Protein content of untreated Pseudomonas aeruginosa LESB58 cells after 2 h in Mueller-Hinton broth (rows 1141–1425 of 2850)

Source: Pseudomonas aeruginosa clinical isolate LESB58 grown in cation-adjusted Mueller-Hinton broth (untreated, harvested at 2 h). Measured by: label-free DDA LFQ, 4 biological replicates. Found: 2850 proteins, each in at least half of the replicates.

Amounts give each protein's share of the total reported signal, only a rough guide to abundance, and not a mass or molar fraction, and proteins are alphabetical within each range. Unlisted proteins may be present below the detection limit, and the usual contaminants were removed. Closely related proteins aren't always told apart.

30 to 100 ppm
• acyP, Acylphosphatase [Q9I504]
• ambB, AMB antimetabolite synthetase AmbB [Q9I1H0]
• amgS, histidine kinase [Q9HTZ0]
• argR, HTH-type transcriptional regulator ArgR [G3XCU2]
• aroE, Shikimate dehydrogenase (NADP(+)) [P43904]
• astA, Arginine N-succinyltransferase subunit alpha [P80357]
• astE, Succinylglutamate desuccinylase [O50177]
• atuF, Biotin carboxylase [Q9HZV6]
• betA, Oxygen-dependent choline dehydrogenase [Q9HTJ2]
• bioC, Malonyl-[acyl-carrier protein] O-methyltransferase [Q9I615]
• bioD, ATP-dependent dethiobiotin synthetase BioD [Q9I614]
• bolA, Morphogene protein BolA [Q9I584]
• cbpD, Chitin-binding protein CbpD [Q9I589]
• ccmA, Cytochrome c biogenesis ATP-binding export protein CcmA [Q9I3N7]
• ccpA, Cytochrome c551 peroxidase [P14532]
• cheZ, Protein phosphatase CheZ [Q51434]
• cioA, Cyanide insensitive terminal oxidase [G3XCW8]
• clpV1, AAA+ ATPase ClpV1 [Q9I742]
• cmk, Cytidylate kinase [Q9HZ70]
• cmoM, tRNA 5-carboxymethoxyuridine methyltransferase [Q9HV18]
• cobN, Aerobic cobaltochelatase subunit CobN [Q9HZQ3]
• cti, Cis/trans isomerase [Q9I2P9]
• ctpM, Methyl-accepting chemotaxis protein CtpM [Q9I0I6]
• cynS, Cyanate hydratase [Q9I263]
• cysA, Sulfate/thiosulfate import ATP-binding protein CysA [Q9I6L0]
• cysD, Sulfate adenylyltransferase subunit 2 [O50273]
• dadX, Alanine racemase, catabolic [Q9HTQ2]
• dauB, NAD(P)H-dependent anabolic L-arginine dehydrogenase DauB [Q9HXE4]
• dctD, C4-dicarboxylate transport transcriptional regulatory protein DctD [Q9HU19]
• dnaB, Replicative DNA helicase [Q9HUN3]
• dnaG, DNA primase [Q9I5W0]
• dnaQ, DNA polymerase III subunit epsilon [G3XD54]
• dsbE, Thiol:disulfide interchange protein DsbE [Q9I3N1]
• dxr, 1-deoxy-D-xylulose 5-phosphate reductoisomerase [Q9KGU6]
• eco, Ecotin [Q9I088]
• erpA, Iron-sulfur cluster insertion protein ErpA [Q9I5Q6]
• estA, Esterase EstA [O33407]
• exoY, Adenylate cyclase ExoY [Q9I1S4]
• exsA, HTH-type transcriptional regulator ExsA [P26993]
• fabH, Beta-ketoacyl-[acyl-carrier-protein] synthase III [Q9HYR2]
• fabI, Enoyl-[acyl-carrier-protein] reductase [NADH] FabI [Q9ZFE4]
• fadH1, 2,4-dienoyl-CoA reductase FadH1 [Q9HZB6]
• fdhE, Protein FdhE homolog [Q9HV00]
• fklB, Peptidyl-prolyl cis-trans isomerase [Q9HVL2]
• flgE, Flagellar hook protein FlgE [Q9I4P9]
• fliA, RNA polymerase sigma factor FliA [P29248]
• fliN, Flagellar motor switch protein FliN [Q51466]
• fusB, Elongation factor G 2 [Q9I244]
• gcd, Glucose dehydrogenase [Q9I1I5]
• gcvT, Aminomethyltransferase [Q9HTX5]
• gloA, Lactoylglutathione lyase [Q9HU72]
• gloA1, Lactoylglutathione lyase [Q9HY85]
• glpK1, Glycerol kinase 1 [Q9HY41]
• gltB, Glutamate synthase [NADPH] large chain [Q9HUD5]
• gltD, Glutamate synthase small chain [G3XD09]
• gor, Glutathione reductase [P23189]
• hflX, GTPase HflX [Q9HUM1]
• holA, DNA polymerase III subunit delta [Q9HX31]
• hudA, Pyrrole-2-carboxylic acid decarboxylase [Q9I6N5]
• hutH, Histidine ammonia-lyase [Q9HU85]
• hutU, Urocanate hydratase [Q9HU83]
• ihfA, Integration host factor subunit alpha [Q51472]
• iscA, Iron-binding protein IscA [Q9HXJ0]
• iscR, IscR [Q9HXI7]
• ispA, Geranyltranstransferase [Q9HWY4]
• katB, Catalase [Q59635]
• kdpD, histidine kinase [Q9I389]
• lasI, Acyl-homoserine-lactone synthase [P33883]
• lasR, Transcriptional activator protein LasR [P25084]
• leuD, 3-isopropylmalate dehydratase small subunit [Q9HZA4]
• lexA, LexA repressor [P37452]
• lpxD, UDP-3-O-acylglucosamine N-acyltransferase [Q9HXY6]
• mexI, Probable Resistance-Nodulation-Cell Division (RND) efflux transporter [Q9HWH4]
• mgtE, Magnesium transporter MgtE [Q9I544]
• mltD, Membrane-bound lytic murein transglycosylase D [Q9I2T2]
• mmsB, 3-hydroxyisobutyrate dehydrogenase [P28811]
• motA, Chemotaxis protein MotA [Q9HUL1]
• mreC, Cell shape-determining protein MreC [Q9HVU1]
• msrB, Peptide methionine sulfoxide reductase MsrB [Q9I016]
• nalD, NalD [Q9HY46]
• nnrD, Bifunctional NAD(P)H-hydrate repair enzyme [Q9HUL5]
• np20, Transcriptional regulator np20 [Q9HT74]
• opmD, Probable outer membrane protein [Q9HWH3]
• oprJ, Outer membrane protein OprJ [Q51397]
• osmC, Osmotically inducible protein OsmC [Q9I773]
• PA0045, Curli production assembly/transport component CsgG [Q9I787]
• PA0055, DUF1993 domain-containing protein [Q9I777]
• PA0068, Uncharacterized protein [Q9I764]
• PA0148, Adenine deaminase [Q9I6Y4]
• PA0295, Probable periplasmic polyamine binding protein [Q9I6J6]
• PA0314, L-cysteine transporter of ABC system FliY [Q9I6H7]
• PA0364, Probable oxidoreductase [Q9I6D0]
• PA0418, Uncharacterized protein [Q9I695]
• PA0419, Ribosomal RNA small subunit methyltransferase E [Q9I694]
• PA0429, Nucleotide-diphospho-sugar transferase [Q9I688]
• PA0460, DUF2780 domain-containing protein [Q9I658]
• PA0587, UPF0229 protein PA0587 [Q9I5V0]
• PA0605, Probable permease of ABC transporter [Q9I5T3]
• PA0754, Tripartite tricarboxylate transporter substrate binding protein [Q9I5H5]
• PA0832, Metallo-beta-lactamase domain-containing protein [Q9I5A8]
• PA0949, NAD(P)H dehydrogenase (quinone) [Q9I509]
• PA0953, Probable thioredoxin [Q9I505]
• PA0955, Lipoprotein [Q9I503]
• PA1033, Probable glutathione S-transferase [Q9I4U1]
• PA1068, Probable heat shock protein (Hsp90 family) [Q9I4Q6]
• PA1076, Acetyl-CoA carboxylase alpha subunit [Q9I4Q3]
• PA1096, Flagellar protein FliT [Q9I4N5]
• PA1140, Cupin type-2 domain-containing protein [Q9I4J5]
• PA1170, TerC family protein [Q9I4G7]
• PA1171, Probable transglycolase [Q9I4G6]
• PA1200, O-methyltransferase [Q9I4D8]
• PA1203, Peroxiredoxin [Q9I4D5]
• PA1204, NAD(P)H-dependent FMN reductase PA1204 [Q9I4D4]
• PA1226, Probable transcriptional regulator [Q9I4B2]
• PA1271, Probable tonB-dependent receptor [Q9I473]
• PA1295, YcgL domain-containing protein PA1295 [Q9I449]
• PA1307, Glutamine amidotransferase type-2 domain-containing protein [Q9I437]
• PA1417, Probable decarboxylase [Q9I3S7]
• PA1624, Uncharacterized protein PA1624 [Q9I398]
• PA1658, Type VI secretion system contractile sheath large subunit [Q9I367]
• PA1699, Type III secretion system effector delivery regulator TyeA domain-containing protein [G3XCT8]
• PA1749, N-acetyltransferase domain-containing protein [Q9I2Y8]
• PA1768, Retropepsin-like aspartic endopeptidase domain-containing protein [Q9I2X1]
• PA1810, Probable binding protein component of ABC transporter [Q9I2T4]
• PA1814, Methyltransferase type 11 domain-containing protein [Q9I2T0]
• PA1832, Probable protease [Q9I2R3]
• PA1852, DUF3509 domain-containing protein [Q9I2P3]
• PA1961, Probable transcriptional regulator [Q9I2E3]
• PA2044, Cysteine protease [Q9I271]
• PA2049, Alkaline phosphatase family protein [Q9I266]
• PA2110, Carboxyltransferase domain-containing protein [Q9I205]
• PA2111, Carboxyltransferase domain-containing protein [Q9I204]
• PA2199, Probable dehydrogenase [Q9I1R8]
• PA2204, Probable binding protein component of ABC transporter [Q9I1R3]
• PA2530, Metalloprotease TldD/E C-terminal domain-containing protein [Q9I0V3]
• PA2537, Probable acyltransferase [Q9I0U7]
• PA2560, Uncharacterized protein [Q9I0S4]
• PA2604, Uncharacterized protein PA2604 [Q03268]
• PA2613, Replication-associated recombination protein A [Q9I0M5]
• PA2659, PepSY domain-containing protein [Q9I0H9]
• PA2745, Probable hydrolase [Q9I098]
• PA2793, Lipoprotein [Q9I050]
• PA2813, Glutathione S-transferase GstB [Q9I030]
• PA2817, Dehydrogenase [Q9I026]
• PA2843, Phospho-2-dehydro-3-deoxyheptonate aldolase [Q9I000]
• PA2900, Probable outer membrane protein [Q9HZU7]
• PA2902, Solute-binding protein family 3/N-terminal domain-containing protein [Q9HZU5]
• PA2915, Metallo-beta-lactamase domain-containing protein [Q9HZT2]
• PA2971, Large ribosomal RNA subunit accumulation protein YceD [Q9HZN3]
• PA2983, Probable tolQ-type transport protein [Q9HZM1]
• PA2986, Lipoprotein-releasing ABC transporter permease subunit [Q9HZL8]
• PA3003, Peptidoglycan-binding protein CsiV [Q9HZK2]
• PA3020, Probable soluble lytic transglycosylase [Q9HZI6]
• PA3046, DUF469 domain-containing protein [Q9HZG2]
• PA3074, VWFA domain-containing protein [Q9HZD4]
• PA3214, ABC-type transport auxiliary lipoprotein component domain-containing protein [Q9HZ26]
• PA3225, Probable transcriptional regulator [Q9HZ15]
• PA3239, VacJ family lipoprotein [Q9HZ01]
• PA3313, Solute-binding protein family 3/N-terminal domain-containing protein [Q9HYT1]
• PA3347, STAS domain-containing protein [Q9HYP8]
• PA3453, UPF0502 protein PA3453 [Q9HYF3]
• PA3455, Polyphosphate:AMP phosphotransferase [Q9HYF1]
• PA3615, AMP nucleosidase [Q9HY11]
• PA3675, DUF4197 domain-containing protein [Q9HXW5]
• PA3753, Uncharacterized protein PA3753 [P40882]
• PA3768, Probable metallo-oxidoreductase [Q9HXM7]
• PA3797, Omega-amidase YafV [Q9HXK0]
• PA3833, DNA polymerase III subunit chi [Q9HXH1]
• PA3838, Probable ATP-binding component of ABC transporter [Q9HXG6]
• PA3846, Isochorismatase-like domain-containing protein [Q9HXG0]
• PA3848, C4-dicarboxylate ABC transporter substrate-binding protein [Q9HXF8]
• PA3859, Carboxylesterase [Q9HXE7]
• PA3952, DUF2076 domain-containing protein [Q9HX64]
• PA3967, Globin domain-containing protein [Q9HX49]
• PA4026, Probable acetyltransferase [Q9HX01]
• PA4058, Lipoprotein [Q9HWX0]
• PA4130, Probable sulfite or nitrite reductase [Q9HWQ1]
• PA4154, SH3b domain-containing protein [Q9HWM7]
• PA4179, Probable porin [Q9HWK2]
• PA4336, DJ-1/PfpI domain-containing protein [Q9HW65]
• PA4360, Chromosome segregation ATPase [Q9HW41]
• PA4374, Probable Resistance-Nodulation-Cell Division (RND) efflux membrane fusion protein [Q9HW28]
• PA4440, Thioesterase domain-containing protein [Q9HVX5]
• PA4498, Probable metallopeptidase [Q9HVS3]
• PA4502, Probable binding protein component of ABC transporter [Q9HVR9]
• PA4604, CobW C-terminal domain-containing protein [Q9HVI5]
• PA4656, TIGR01777 family protein [Q9HVD6]
• PA4753, Probable RNA-binding protein PA4753 [P95453]
• PA4775, DUF155 domain-containing protein [Q9HV33]
• PA4795, Uncharacterized protein [Q9HV13]
• PA4851, Zinc finger/thioredoxin putative domain-containing protein [Q9HUW2]
• PA4874, Phosphate starvation-inducible protein [Q9HUT9]
• PA4889, Probable oxidoreductase [Q9HUS4]
• PA4899, Probable aldehyde dehydrogenase [Q9HUR4]
• PA4916, Nudix hydrolase domain-containing protein [Q9HUP7]
• PA4960, Phosphoserine phosphatase [Q9HUK5]
• PA5007, Lipopolysaccharide kinase [Q9HUF8]
• PA5028, AAA domain-containing protein [Q9HUE1]
• PA5052, SPOR domain-containing protein [Q9HUC7]
• PA5073, UPF0158 protein PA5073 [Q9HUB0]
• PA5190, Probable nitroreductase [Q9HTZ9]
• PA5198, Murein tetrapeptide carboxypeptidase [Q9HTZ1]
• PA5220, Uncharacterized protein [Q9HTX0]
• PA5229, EVE domain-containing protein [Q9HTW1]
• PA5233, Flagellar protein FliL [Q9HTV7]
• PA5234, Probable oxidoreductase [Q9HTV6]
• PA5301, Probable transcriptional regulator [Q9HTQ3]
• PA5317, Probable binding protein component of ABC dipeptide transporter [Q9HTN7]
• PA5335, YicC family protein [Q9HTM3]
• PA5362, HlyC/CorC family transporter [Q9HTJ8]
• PA5364, Probable two-component response regulator [Q9HTJ6]
• PA5414, Uncharacterized protein [Q9HTF0]
• PA5422, Putative glucose-6-phosphate 1-epimerase [Q9HTE2]
• PA5484, histidine kinase [Q9HT87]
• PA5508, Probable glutamine synthetase [Q9HT65]
• PA5519, HotDog ACOT-type domain-containing protein [Q9HT54]
• PA5521, Probable short-chain dehydrogenase [Q9HT52]
• PA5546, Polyketide synthase-like methyltransferase domain-containing protein [Q9HT28]
• parR, Two-component response regulator, ParR [Q9I2U3]
• pcm, Protein-L-isoaspartate O-methyltransferase [P45683]
• pcrD, Type III secretory apparatus protein PcrD [Q9I327]
• pdxA, 4-hydroxythreonine-4-phosphate dehydrogenase [Q9I5U4]
• pdxH, Pyridoxine/pyridoxamine 5'-phosphate oxidase [Q9I4S5]
• pfpI, Protease PfpI [Q9I6D8]
• phoU, Phosphate-specific transport system accessory protein PhoU homolog [Q51547]
• phzG1, Probable pyridoxamine 5'-phosphate oxidase [G3XCV4]
• pilG, Protein PilG [P46384]
• pilN, Type IV pilus inner membrane component PilN [G3XD30]
• pilR, Response regulator protein PilR [Q00934]
• pilY1, Type IV pilus biogenesis factor PilY1 [Q9HVM8]
• pirA, Ferric enterobactin receptor PirA [Q9I527]
• plsB, Glycerol-3-phosphate acyltransferase [Q9HXW7]
• pqsH, 2-heptyl-3-hydroxy-4(1H)-quinolone synthase [Q9I0Q0]
• priA, Replication restart protein PriA [Q9HUC9]
• prmB, Ribosomal protein uL3 glutamine methyltransferase [Q9I347]
• pscC, Type 3 secretion system secretin [Q9I319]
• pscE, Type 3 secretion system chaperone PscE [Q9I317]
• psrA, Transcriptional regulator PsrA [Q9HZJ9]
• pstB, Phosphate import ATP-binding protein PstB [Q51546]
• queF, NADPH-dependent 7-cyano-7-deazaguanine reductase [Q9I037]
• quiP, Acyl-homoserine lactone acylase QuiP [Q9I4U2]
• ratA, Ribosome association toxin RatA [O68560]
• recG, ATP-dependent DNA helicase RecG [Q9HTL3]
• ribA, GTP cyclohydrolase-2 [Q9HWY1]
• rimM, Ribosome maturation factor RimM [Q9HXQ0]
• rimP, Ribosome maturation factor RimP [Q9HV53]
• rlmE, Ribosomal RNA large subunit methyltransferase E [P95454]
• rnc, Ribonuclease 3 [Q9XCX9]
• rnd, Ribonuclease D [Q9I450]
• rnt, Ribonuclease T [Q9HY82]
• rsmH, Ribosomal RNA small subunit methyltransferase H [Q9HVZ5]
• sbcC, Nuclease SbcCD subunit C [Q9HWB8]
• sltB1, Soluble lytic transglycosylase B [Q9HX24]
• smpB, SsrA-binding protein [Q9HV40]
• sodA, Superoxide dismutase [Mn] [P53652]
• soj, Chromosome partitioning protein Soj [Q9HT11]
• speH, S-adenosylmethionine decarboxylase proenzyme [Q9HV35]
• srkA, Stress response kinase A [Q9I632]
• sseA, Probable 3-mercaptopyruvate sulfurtransferase [Q9I452]
• sspA, Stringent starvation protein A [Q9HVY7]
• sspB, Stringent starvation protein B [Q9HVY8]
• thiO, Glycine oxidase [P33642]
• thyA, Thymidylate synthase [Q9I6F1]
• tlpQ, Methyl-accepting chemotaxis protein TlpQ [Q9I0I4]
• tolA, Tol-Pal system protein TolA [P50600]
• tpm, Thiopurine S-methyltransferase [Q9I011]
• trkA, Trk system potassium uptake protein TrkA [Q9I7B0]
• trmA, tRNA/tmRNA (uracil-C(5))-methyltransferase [Q9HV78]
• trmJ, tRNA (cytidine/uridine-2'-O-)-methyltransferase TrmJ [Q9HXI5]
• trpC, Indole-3-glycerol phosphate synthase [P20577]
• tse5, Toxin protein Tse5 [Q9I0F4]
• tssB1, Type VI secretion system sheath protein TssB1 [Q9I749]
• tyrS1, Tyrosine--tRNA ligase 1 [Q9HWP3]
• ubiD, 3-octaprenyl-4-hydroxybenzoate carboxy-lyase [Q9HTV3]
• ubiH, UbiH protein [Q9HTW7]
• ubiJ, Ubiquinone biosynthesis accessory factor UbiJ [Q9HUB9]
• ubiK, Ubiquinone biosynthesis accessory factor UbiK [Q9HTR5]
• UPI0000F2F14B
• UPI000188FA71
• UPI000188FCCF
• UPI000188FF3E
• UPI00036E60EB
• usg, USG-1 protein homolog [O87014]
• xpt, Xanthine phosphoribosyltransferase [Q9HTQ6]
• ydiU, Protein nucleotidyltransferase YdiU [Q9HUE6]